Title: OGDHL, Oxoglutarate dehydrogenase L in Bos taurus

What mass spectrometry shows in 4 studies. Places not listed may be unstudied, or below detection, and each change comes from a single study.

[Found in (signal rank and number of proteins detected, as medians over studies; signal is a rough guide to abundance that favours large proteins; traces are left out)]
  embryo — rank 130 of 1700 (1 study)
  8-12 cell embryo — rank 140 of 1600 (1 study)
  4-6 cell embryo — rank 190 of 1600 (1 study)
  blastocyst — rank 420 of 2000 (1 study)
  oocytes — rank 430 of 840 (1 study)
  arcuate nucleus — rank 2100 of 4300 (1 study)